Title: AaeL_AAEL012116 (Thioredoxin domain-containing protein 17), Aedes aegypti

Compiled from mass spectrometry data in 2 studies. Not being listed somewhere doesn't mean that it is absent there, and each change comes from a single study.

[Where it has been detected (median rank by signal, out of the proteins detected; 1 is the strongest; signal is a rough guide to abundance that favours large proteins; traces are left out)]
- midgut  no. 330 of 2900 (1 study)
- Aag-2 cells  no. 280 of 1400 (1 study)
- Aag-2 cells (Aedes aegypti with Chikungunya virus)  no. 540 of 1300 (1 study)